LOC100721835, Carboxylic ester hydrolase in Cavia porcellus [A0A286Y0S3]

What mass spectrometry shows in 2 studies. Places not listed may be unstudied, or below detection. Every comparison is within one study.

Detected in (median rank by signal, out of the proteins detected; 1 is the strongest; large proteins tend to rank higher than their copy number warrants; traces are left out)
• sclera | no. 1100 of 6100 (1 study)
• choroid | no. 1200 of 6700 (1 study)
• cochlea | no. 720 of 1300 (1 study)